Mrpl38, Large ribosomal subunit protein mL38 in Mus musculus [Q8K2M0]

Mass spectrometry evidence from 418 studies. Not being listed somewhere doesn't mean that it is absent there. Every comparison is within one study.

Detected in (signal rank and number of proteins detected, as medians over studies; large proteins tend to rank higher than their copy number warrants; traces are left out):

- small intestine epithelium [no. 830 of 4200 (2 studies, 700 to 970)]
- Hepa 1-6 cells [no. 1200 of 7800 (1 study)]
- intestinal crypts [no. 930 of 4100 (1 study)]
- intestinal epithelial cells [no. 1300 of 7300 (1 study)]
- J774A.1 cells [no. 1200 of 5900 (1 study)]
- KP-1 cells [no. 930 of 3600 (1 study)]
- cardiomyocytes [no. 1000 of 3900 (2 studies, 720 to 1300)]
- NSC-34 cells [no. 1300 of 6300 (1 study)]
- Th17 cells [no. 1300 of 6000 (1 study)]
- immortalized bone marrow-derived macrophages [no. 1200 of 5700 (2 studies, 1100 to 1400)]
- kidney tubules [no. 1300 of 6100 (2 studies, 1300 to 1400)]
- left ventricle [no. 1200 of 4900 (4 studies, 1000 to 2100)]
- N9 microglia [no. 1400 of 6300 (1 study)]
- right ventricle [no. 1300 of 4900 (3 studies, 1100 to 2000)]
- C2C12 cells [no. 1500 of 6100 (2 studies, 1300 to 1600)]
- hepatocytes [no. 1600 of 6600 (3 studies, 940 to 2700)]
- MEF cells [no. 1400 of 5100 (1 study)]
- Neuro-2a cells [no. 1700 of 6900 (3 studies, 1300 to 2000)]
- intestinal organoids [no. 1500 of 5300 (2 studies, 1100 to 1900)]
- hippocampal neurons [no. 1800 of 7300 (2 studies, 1400 to 2100)]
- brown adipose tissue [no. 1400 of 4600 (9 studies, middle half 1100 to 1600)]
- mIMCD-3 cells [no. 1500 of 5100 (2 studies, 1100 to 1900)]
- liver-recruited macrophages [no. 1500 of 4600 (1 study)]
- jejunum [no. 1900 of 6700 (2 studies, 1500 to 2200)]
- colon (Mus musculus with Citrobacter rodentium) [no. 1600 of 4700 (1 study)]
- neuroblastoma tumor [no. 2100 of 8200 (2 studies, 2000 to 2200)]
- heart [no. 1600 of 4400 (23 studies, middle half 1400 to 1900)]
- colon [no. 2100 of 8200 (4 studies, 1200 to 2800)]
- C2C12 myotubes [no. 1800 of 5300 (2 studies, 1300 to 2300)]
- KPK cells [no. 1500 of 3700 (1 study)]
- colon epithelial cells [no. 1900 of 5800 (4 studies, 1600 to 1900)]
- muscle stem cells [no. 2100 of 6900 (1 study)]
- tibialis anterior muscle [no. 1400 of 3000 (1 study)]
- large intestine [no. 2200 of 7300 (1 study)]
- BMA3.1A7 cells [no. 1900 of 5500 (1 study)]
- primary hepatocytes [no. 1800 of 4900 (2 studies, 1700 to 1900)]
- small intestine [no. 2000 of 6000 (2 studies, 1400 to 2600)]
- LM3 cells [no. 2000 of 5800 (1 study)]
- pancreatic cancer cells [no. 2200 of 7100 (1 study)]
- primary neurons [no. 2500 of 9200 (1 study)]
- primary myoblasts [no. 1900 of 5000 (2 studies)]
- left atrium [no. 1900 of 5300 (2 studies, 1200 to 2700)]
- colon epithelium (Mus musculus with Citrobacter rodentium) [no. 2100 of 6300 (1 study)]
- heart left ventricle [no. 1800 of 4600 (4 studies, 1600 to 1900)]
- right atrium [no. 2000 of 5500 (2 studies, 1200 to 2700)]
- BV-2 cells [no. 2100 of 6200 (3 studies, 1400 to 2900)]
- RAW264.7 cells (Mus musculus with Streptococcus suis) [no. 1400 of 2800 (1 study)]
- E0771 cells [no. 2100 of 6000 (1 study)]
- proximal colon [no. 2100 of 5900 (1 study)]
- diaphragm [no. 2200 of 6100 (1 study)]
- astrocytes [no. 2300 of 6800 (2 studies, 2000 to 2700)]
- Y1 cells [no. 1600 of 3400 (1 study)]
- kidney medullary cells [no. 1800 of 4200 (1 study)]
- kidney [no. 2200 of 5800 (18 studies, middle half 1700 to 2300)]
- adipose tissue [no. 2300 of 6500 (1 study)]
- γδT17 cells [no. 2300 of 6100 (1 study)]
- embryonic fibroblasts [no. 2400 of 6600 (16 studies, middle half 2100 to 3600)]
- hepatoma cells [no. 2700 of 8600 (1 study)]
- hematopoietic progenitor cells [no. 2400 of 6600 (1 study)]
- skeletal muscle fibers [no. 1300 of 1800 (1 study)]
- CD8+ T cells [no. 2500 of 6800 (10 studies, middle half 2100 to 2700)]
- MH22a cells [no. 2400 of 6300 (1 study)]
- distal colon [no. 2400 of 6000 (1 study)]
- somites [no. 2600 of 7500 (1 study)]
- liver [no. 2200 of 5400 (60 studies, middle half 1900 to 2700)]
- tenocytes [no. 2400 of 6200 (1 study)]
- activated CD4+ T cells [no. 2100 of 4600 (2 studies, 1700 to 2400)]
- glomerulus [no. 2200 of 5100 (4 studies, 1700 to 3700)]
- pancreatic epithelial cells [no. 2300 of 5400 (1 study)]
- cortical neurons [no. 2400 of 6000 (5 studies, 2100 to 4800)]
- ileum [no. 2500 of 6100 (1 study)]
- anterior presomitic mesoderm [no. 2800 of 7500 (1 study)]
- thymus [no. 2800 of 7800 (3 studies, 2000 to 3000)]
- bEnd.3 cells [no. 2400 of 5300 (2 studies, 2200 to 2500)]
- cortical astrocytes [no. 2600 of 6500 (1 study)]
- naive CD4+ T cells [no. 2200 of 4500 (1 study)]
- RAW264.7 cells [no. 2400 of 5300 (3 studies, 1300 to 3100)]
- cerebellum [no. 2700 of 6900 (3 studies, 2500 to 4100)]
- small cell lung cancer cells [no. 2500 of 5700 (1 study)]
- gastrocnemius muscle [no. 2000 of 3800 (4 studies, 1000 to 3100)]
- stomach [no. 2900 of 7700 (3 studies, 2800 to 2900)]
- neural stem cells [no. 2700 of 6500 (2 studies, 2500 to 2800)]
- subcutaneous adipose tissue [no. 3100 of 8700 (1 study)]
- heart infarct border zone [no. 1800 of 2900 (1 study)]
- Pfa1 embryonic fibroblasts [no. 1800 of 2800 (1 study)]
- gonadal white adipocytes [no. 2900 of 7600 (1 study)]
- tail tendon [no. 1600 of 2300 (1 study)]
- ovary [no. 3000 of 7900 (1 study)]
- AML12 cells [no. 2600 of 5800 (2 studies, 2400 to 2700)]
- gastruloids [no. 2400 of 5000 (1 study)]
- retinal progenitor cells [no. 2300 of 4700 (1 study)]
- CD4+ T cells [no. 2900 of 7100 (6 studies, 2000 to 4000)]
- blood myeloid cells [no. 2600 of 6000 (1 study)]
- cecum [no. 2200 of 4200 (1 study)]
- mixed forebrain culture [no. 2000 of 3300 (1 study)]
- IMG microglial cells [no. 3000 of 7700 (2 studies, 2500 to 3600)]
- osteoclasts [no. 2000 of 3400 (1 study)]
- skeletal muscle [no. 2300 of 4200 (6 studies, 1600 to 2600)]
- posterior presomitic mesoderm [no. 3000 of 7400 (1 study)]
- soleus muscle [no. 2500 of 4900 (4 studies, 1400 to 2900)]
- muscle [no. 2100 of 3500 (1 study)]
- reprogrammed hepatocytes [no. 2200 of 3800 (1 study)]
- forebrain excitatory neurons [no. 2500 of 4700 (1 study)]
- Hoxb8 progenitor cells [no. 2500 of 4800 (1 study)]
- gonadal adipose tissue [no. 2900 of 6400 (1 study)]
- Ba/F3 cells [no. 2700 of 5300 (2 studies, 2400 to 3000)]
- kidney glomerulus [no. 3500 of 8800 (1 study)]
- intestine [no. 3300 of 7800 (2 studies, 2900 to 3800)]
- podocytes [no. 3200 of 7400 (1 study)]
- T cells [no. 3100 of 6800 (2 studies, 3100 to 3200)]
- visceral adipose tissue [no. 3600 of 8700 (1 study)]
- AML cells [no. 2900 of 5600 (1 study)]
- immortalized macrophages [no. 2700 of 4900 (1 study)]
- embryonic stem cells [no. 2900 of 5500 (18 studies, middle half 2300 to 3100)]
- hippocampus [no. 3000 of 5800 (13 studies, middle half 2600 to 3200)]
- cytotoxic T cells [no. 3100 of 6600 (5 studies, 2300 to 3600)]
- quadriceps muscle [no. 2700 of 4700 (2 studies, 2500 to 2800)]
- thalamus [no. 3600 of 8800 (1 study)]
- spermatogonia [no. 3300 of 7300 (1 study)]
- CLU177 cells [no. 2500 of 4100 (1 study)]
- NIH-3T3 cells [no. 2900 of 5300 (6 studies, 2500 to 3900)]
- spleen [no. 3500 of 7800 (8 studies, middle half 2900 to 4000)]
- cortical cultures (Mus musculus with Human alphaherpesvirus 1) [no. 2500 of 4100 (1 study)]
- paw skin [no. 3300 of 6900 (2 studies, 3000 to 3700)]
- cortical cultures [no. 2600 of 4200 (1 study)]
- blastocyst [no. 2700 of 4400 (3 studies, 1900 to 2800)]
- cardiac outflow tract [no. 3200 of 6200 (1 study)]
- bone marrow [no. 3600 of 7600 (2 studies, 2800 to 4300)]
- pluripotent stem cells [no. 3400 of 7000 (1 study)]
- GT1-7 cells [no. 2500 of 3700 (1 study)]
- bone marrow-derived macrophages [no. 3300 of 6300 (5 studies, 2200 to 4300)]
- B16 cells [no. 3100 of 5600 (1 study)]
- microglia [no. 3200 of 6000 (5 studies, 1600 to 5600)]
- embryonic cerebral cortex [no. 3200 of 6200 (2 studies, 2800 to 3700)]
- B cells [no. 3200 of 6000 (1 study)]
- gastric epithelial cells [no. 2700 of 4400 (1 study)]
- fibroblasts [no. 3300 of 6400 (2 studies, 2400 to 4200)]
- naive CD8+ T cells [no. 2900 of 4700 (2 studies)]
- striatum [no. 3500 of 6700 (4 studies, 2900 to 5000)]
- blood progenitor cells [no. 3800 of 8300 (1 study)]
- cultured hippocampal neurons [no. 2800 of 4400 (1 study)]
- brain endothelial cells [no. 3400 of 6400 (2 studies, 3100 to 3600)]
- cerebral cortex [no. 3500 of 6900 (6 studies, 980 to 4300)]
- prefrontal cortex [no. 3400 of 6200 (1 study)]
- cancer-associated fibroblasts [no. 3200 of 5500 (1 study)]
- B16-F10 cells [no. 3700 of 7400 (1 study)]
- brain [no. 3400 of 6000 (20 studies, middle half 2900 to 4000)]
- spinal cord stem cell cultures [no. 3100 of 4900 (1 study)]
- activated B cells [no. 3800 of 7800 (2 studies, 3500 to 4200)]
- dorsal root ganglion [no. 4100 of 8800 (2 studies, 3200 to 5100)]
- oocytes [no. 3000 of 4700 (2 studies, 2400 to 3600)]
- ML-1 cells [no. 3700 of 7000 (1 study)]
- splenic red pulp macrophages [no. 3600 of 6400 (1 study)]
- spermatocytes [no. 3700 of 7000 (1 study)]
- Paneth cells (Mus musculus with Salmonella enterica) [no. 3000 of 4600 (1 study)]
- CGR8 cells [no. 3500 of 6000 (1 study)]
- glomeruli [no. 4400 of 9700 (1 study)]
- pancreatic islets [no. 4100 of 8400 (3 studies, 3300 to 4600)]
- Paneth cells [no. 3100 of 4600 (1 study)]
- mast cells [no. 3700 of 6600 (1 study)]
- spleen B cells [no. 3500 of 5900 (2 studies, 3200 to 3900)]
- cultured microglia [no. 3900 of 7000 (1 study)]
- LLC cells [no. 3400 of 5500 (1 study)]
- MII oocytes [no. 3300 of 5200 (2 studies, 3200 to 3500)]
- embryo [no. 3400 of 5400 (2 studies, 3200 to 3600)]
- round spermatids [no. 3900 of 7000 (1 study)]
- preosteoclasts [no. 3500 of 5600 (1 study)]
- MIN6 cells [no. 4300 of 8300 (1 study)]
- testis [no. 4300 of 8400 (3 studies, 3600 to 4400)]
- forebrain [no. 4100 of 7600 (1 study)]
- Th2 cells [no. 4000 of 7200 (2 studies, 3700 to 4300)]
- lymph node T cells [no. 4000 of 7000 (1 study)]
- iKras PDAC cells [no. 3400 of 5100 (1 study)]
- subcutaneous white adipose tissue [no. 3700 of 6100 (3 studies, 3000 to 3700)]
- pancreas [no. 4100 of 7400 (2 studies, 3600 to 4700)]
- marginal zone B cells [no. 3400 of 4900 (1 study)]
- splenic marginal zone B cells [no. 3400 of 4900 (1 study)]
- MutuDC cells [no. 4000 of 6400 (1 study)]
- hypothalamus [no. 4200 of 7100 (3 studies, 3800 to 4700)]
- lung [no. 4500 of 8200 (6 studies, 2000 to 5000)]
- bone marrow inflammatory monocytes [no. 4100 of 6700 (1 study)]
- pelvis [no. 4000 of 6100 (1 study)]
- head [no. 3900 of 5800 (1 study)]
- sciatic nerve [no. 4300 of 7100 (2 studies, 4200 to 4400)]
- spinal cord macrophages [no. 4800 of 8400 (1 study)]
- forearm bone [no. 4200 of 6400 (1 study)]
- peritoneal macrophages [no. 4400 of 6800 (1 study)]
- retina [no. 4200 of 6100 (3 studies, 3800 to 4400)]

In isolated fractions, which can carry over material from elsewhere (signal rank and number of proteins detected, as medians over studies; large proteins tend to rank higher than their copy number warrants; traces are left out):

- macrophages, ribosomes [no. 260 of 1400 (1 study)]
- heart, mitochondria [no. 360 of 2100 (2 studies, 330 to 390)]
- brown adipocytes, mitochondria [no. 450 of 3200 (1 study)]
- brown adipose tissue, mitochondria [no. 590 of 4300 (1 study)]
- mesothelial cells, membranes [no. 760 of 6000 (1 study)]
- small intestinal epithelial cells, membranes [no. 850 of 6400 (1 study)]
- hepatic stellate cells, membranes [no. 730 of 3900 (1 study)]
- neocortex, 80S ribosomes [no. 620 of 2200 (1 study)]
- C2C12 cells, cytoplasm [no. 1300 of 6900 (1 study)]
- bone marrow, membranes [no. 1600 of 8500 (1 study)]
- stem cells, chromatin [no. 1200 of 4300 (1 study)]
- C2C12 cells, nucleus [no. 1500 of 5800 (1 study)]
- kidney, nuclear extract [no. 1600 of 7200 (1 study)]
- liver, nuclear extract [no. 1900 of 6500 (1 study)]

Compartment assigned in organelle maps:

- mitochondrion [cortical neurons, E14TG2a cells, RAW264.7 cells]

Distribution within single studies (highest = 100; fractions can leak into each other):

- kidney 100, thymus 67, lung 64, spleen 40
- blastocyst 100, 8-cell embryo 64, morula 57, late 1-cell embryo 45, down to MII oocytes 35
- BV-2 cells 100, cultured microglia 37, microglia 5
- cerebral cortex 100, hippocampus 89, cerebellum 44
- kidney 100, liver 81, brain 47
- heart 100, small intestine 80, large intestine 53, kidney 53, down to lung 9
- dorsal root ganglion 100, paw skin 97, dorsal spinal cord 73, sciatic nerve 36
- fractions of 4T1 cells: motile vesicles 100, blebbisomes 56, 2800 g pellet 18, small extracellular vesicles 12, down to large extracellular vesicles 4

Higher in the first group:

- LPS + IL-4 stimulation vs naive [primary B cells from mouse lymph nodes, activated in culture]: 2.1-fold (n=3)
- activated vs naive [primary B cells from mouse lymph nodes]: 1.6-fold (n=3)
- LPS and IL-4 (24 h) vs naive [CD19+ B cells sorted from lymph nodes of adult C57BL/6 mice]: 1.6-fold (n=3)
- anti-CD40 + IL-4 (40 h) vs naive [B cells purified from lymph nodes of adult C57BL/6 mice]: 1.7-fold (n=3)
- anti-IgM (40 h) vs naive [B cells purified from lymph nodes of adult C57BL/6 mice]: 1.5-fold (n=3)
- anti-IgM + anti-CD40 (40 h) vs naive [B cells purified from lymph nodes of adult C57BL/6 mice]: 2-fold (n=3)
- anti-IgM + anti-CD40 + IL-4 (40 h) vs naive [B cells purified from lymph nodes of adult C57BL/6 mice]: 1.9-fold (n=3)
- anti-IgM + IL-4 (40 h) vs naive [B cells purified from lymph nodes of adult C57BL/6 mice]: 1.8-fold (n=3)
- blastocyst vs full-grown oocyte [blastocysts from C57BL/6J female x PWK/PhJ male mice, cultured in vitro from 8-cell embryos vs full-grown oocytes of C57BL/6J female mice]: quantified only in Blastocyst (n=2)
- Ant2 knockout vs wild type [CD8 T cells from spleen of mice]: quantified only in Ant2 knockout (n=5)
- CD3/CD28 stimulation for 48 h vs not stimulated, Foxk1 knockout [CD8+ T cells from wild-type mice]: 1.9-fold (n=4)
- DSS colitis day 80 vs healthy [decellularized extracellular matrix of colon from mice]: 4-fold (n=5)
- Clpp knockout vs control, both with non-targeting siRNA [immortalized mouse embryonic fibroblasts]: 1.5-fold (n=3)
- Lonp1 siRNA knockdown (48 h) vs non-targeting siRNA [immortalized mouse embryonic fibroblasts]: 1.8-fold (n=3)
- Clpp knockout plus Lonp1 knockdown vs control [immortalized mouse embryonic fibroblasts]: 2.3-fold (n=3)
- CLPP siRNA vs non-targeting control siRNA [mouse embryonic fibroblasts]: 2.2-fold (n=4)
- CLPP siRNA vs control, both treated with 1.5 mM IMT for 48 h [mouse embryonic fibroblasts]: 3-fold (n=4)
- COX10 knockout vs wild type [gastrocnemius muscle of adult male mice]: 1.7-fold (n=3)
- cardiac-specific Cox10 knockout vs wild type [heart of young mice]: 1.3-fold (n=5)
- Lrpprc knockout vs control [Percoll-purified mitochondria from hearts of mice]: 1.8-fold (n=3)
- 4 weeks vs 1 week of age [kidney of C57BL/6J mice]: 1.5-fold (n=10)
- liver-specific Lonp1 knockout vs wild type [liver of mice]: 3.3-fold (n=3)
- long-acting glucagon analogue vs vehicle, chow diet [liver of mice]: 1.6-fold (n=4)
- 24 h 2D culture of primary hepatocytes vs whole liver [primary hepatocytes isolated from liver of adult male C57BL/6NTac mice and 2D-cultured vs liver of adult male C57BL/6NTac mice]: 3.5-fold (n=8)
- cold (5 °C) vs thermoneutral (30 °C), 3 weeks [subcutaneous white adipose tissue of male C57BL/6J mice]: 3.1-fold (n=5)
- young plasma sEV injection vs PBS injection [testis of 21-month-old male C57BL/6J mice]: 1.5-fold (n=4)
- 5% protein vs 20% protein diet, both high-carbohydrate, wild type [white adipose tissue of mice]: 1.9-fold (n=4)

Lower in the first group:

- mTOR inhibitor (5 days) vs normal E4.5 [single pre-implantation mouse embryos]: 1.6-fold (n=4)
- cold (6 °C) for 7 days vs thermoneutrality (30 °C) [crude mitochondrial fraction from brown adipose tissue of adult mice]: 1.7-fold (n=3)
- high-fat diet vs normal chow diet [interscapular brown adipose tissue of mice]: 1.5-fold (n=4)
- FOXK1 overexpression vs empty vector, both activated with CD3/CD28 for 48 h [primary CD4+ T cells from mice transduced with a Foxk1 vector vs primary CD4+ T cells from mice transduced with an empty vector]: 1.6-fold (n=4)
- Usp30 knockout vs wild type, IL-2 maintained [in vitro activated cytotoxic T lymphocytes from mouse, maintained in IL-2]: 4.3-fold (n=4)
- Usp30 knockout vs wild type, both restimulated with anti-CD3 for 4.5 h [in vitro activated cytotoxic T lymphocytes from mouse, maintained in IL-2]: 3.6-fold (n=4)
- Usp30 knockout vs wild type, both restimulated with anti-CD3 for 4.5 h plus cycloheximide [in vitro activated cytotoxic T lymphocytes from mouse, maintained in IL-2]: 5.2-fold (n=4)
- 1.5 mM IMT (48 h) vs untreated control [mouse embryonic fibroblasts]: 14-fold (n=4)
- Ssbp1 knockout vs control [ultrapure mitochondria isolated from hearts of 17-week-old mice]: 2-fold (n=5)
- heterozygous Chchd10 mutant knock-in vs wild type [heart tissue of mice]: 1.3-fold (n=4)
- Polrmt knockout vs control [Percoll-purified mitochondria from hearts of mice]: 9.6-fold (n=9)
- Twnk knockout vs control [Percoll-purified mitochondria from hearts of mice]: quantified only in Twnk control (n=3)
- Rbm20 P635L knock-in vs wild type [NP-40 soluble fraction of left ventricles of 14-17 week old mice]: 1.3-fold (n=6)
- cardiomyocyte Rhot1/2 knockout vs control, at 4 weeks of age [left ventricular heart tissue of mice with cardiomyocyte-selective Rhot1/2 deletion or controls]: 1.4-fold (n=6)
- day 4 neutrophils vs day 0 progenitors, control cells [neutrophils differentiated from mouse Hoxb8 cells for 4 days vs mouse Hoxb8 cell-derived progenitors, before differentiation]: 1.7-fold (n=3)
- IMT vs vehicle, both on a chow diet [liver tissue of adult male C57BL/6N mice on a chow diet]: 4.7-fold (n=3)
- IMT vs vehicle, both on a high-fat diet [liver tissue of adult male C57BL/6N mice on a high-fat diet]: 4.1-fold (n=3)
- IMT vs vehicle, both on a chow diet [ultrapure mitochondria isolated from liver of adult male C57BL/6N mice on a chow diet]: 4.8-fold (n=3)
- IMT vs vehicle, both on a high-fat diet [ultrapure mitochondria isolated from liver of adult male C57BL/6N mice on a high-fat diet]: 5.8-fold (n=3)
- hepatocyte-specific Atg7 knockout vs control [cytoplasmic fraction of livers from 3-month-old C57BL/6 mice]: 1.6-fold
- IgE and IL-4 vs untreated [cultured primary mouse mast cells]: 1.6-fold (n=4)
- E17 vs E15.5 [polysome fraction from neocortex of CD-1 mice]: 1.9-fold (n=3)
- Pkp2 conditional knockout vs control [right ventricle of mice]: 1.3-fold (n=5)

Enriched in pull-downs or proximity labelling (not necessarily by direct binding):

- TurboID pull-down vs general negative control [TurboID streptavidin pull-downs from mouse embryonic fibroblast cells]: 2.6-fold (n=5)

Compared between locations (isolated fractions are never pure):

- MoVes vs small EVs [extracellular vesicles from mouse 4T1 breast cancer cells]: 9.1-fold higher (n=3)
- MoVes vs large EVs [extracellular vesicles from mouse 4T1 breast cancer cells]: 22-fold higher (n=3)
- cTECs vs mTECs [Mus musculus]: 1.6-fold higher (n=3)
- kidney vs brain [Mus musculus]: 2.1-fold higher (n=2)
- kidney vs liver, ZT7 [Mus musculus nuclear extract]: 1.7-fold higher (n=3)
- liver vs brain [Mus musculus]: 1.7-fold higher (n=2)
- lung vs kidney [Mus musculus]: 1.9-fold lower (n=3)
- lung vs liver, ZT7 [Mus musculus nuclear extract]: 2.1-fold lower (n=3)
- lung vs liver, ZT10 [Mus musculus nuclear extract]: 4.5-fold lower (n=3)
- right atrium vs right ventricle [heart tissue of mice]: 1.8-fold lower (n=3)
- epithelial cell-enriched fraction vs whole jejunum tissue [Mus musculus]: 1.6-fold higher (n=9)